== SF3B3, Splicing factor 3B subunit 3 in Sus scrofa [A0A286ZVS0] ==

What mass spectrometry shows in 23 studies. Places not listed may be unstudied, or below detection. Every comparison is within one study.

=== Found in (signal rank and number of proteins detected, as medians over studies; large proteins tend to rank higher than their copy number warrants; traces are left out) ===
  granulosa cells [no. 350 of 3100 (1 study)]
  anterior pituitary cells [no. 580 of 6400 (1 study)]
  pancreatic ductal organoids [no. 660 of 8300 (1 study)]
  airway leukocytes [no. 370 of 2400 (1 study)]
  endometrium [no. 550 of 5100 (1 study)]
  ileum [no. 490 of 3300 (1 study)]
  IPEC-J2 cells (Sus scrofa with Salmonella enterica) [no. 440 of 2100 (1 study)]
  lung [no. 650 of 4200 (2 studies, 500 to 800)]
  IPEC-J2 cells [no. 480 of 2000 (1 study)]
  pancreas [no. 880 of 6500 (2 studies, 810 to 940)]
  cecum [no. 650 of 3500 (1 study)]
  peripheral blood mononuclear cells [no. 580 of 2800 (1 study)]
  pituitary gland [no. 880 of 6400 (1 study)]
  lung upper lobe [no. 600 of 2900 (1 study)]
  lung lower lobe [no. 620 of 3200 (1 study)]
  longissimus dorsi muscle [no. 810 of 5100 (1 study)]
  proximal colon [no. 720 of 3500 (1 study)]
  breast [no. 570 of 2200 (1 study)]
  jejunum [no. 790 of 3500 (1 study)]
  duodenum [no. 840 of 3500 (1 study)]
  distal colon [no. 880 of 3200 (1 study)]
  lung [no. 1100 of 4600 (1 study)]
  liver [no. 1300 of 5600 (1 study)]
  artery [no. 800 of 2100 (1 study)]
  kidney [no. 1100 of 3300 (1 study)]
  small intestine submucosa [no. 720 of 1300 (1 study)]
  stomach pylorus [no. 1200 of 3000 (1 study)]
  jejunum (Sus scrofa domesticus with Porcine epidemic diarrhea virus) [no. 840 of 1300 (1 study)]
  stomach fundus [no. 1200 of 2400 (1 study)]
  jejunum [no. 920 of 1300 (1 study)]
  caudate nucleus [no. 2200 of 5100 (1 study)]
  cerebral cortex [no. 2300 of 4600 (1 study)]
  skeletal muscle [no. 2000 of 3000 (1 study)]

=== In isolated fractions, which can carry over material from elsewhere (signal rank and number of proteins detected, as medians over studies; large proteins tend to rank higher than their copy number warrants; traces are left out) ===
  liver, cytosol [no. 260 of 1300 (1 study)]

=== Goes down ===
  longissimus dorsi muscle of large-body Lijiang pigs | 6 months vs 0 months old, large-body Lijiang pigs | 2.5× (n=3)
  longissimus dorsi muscle of small-body Lijiang pigs | 6 months vs 0 months old, small-body Lijiang pigs | 2× (n=3)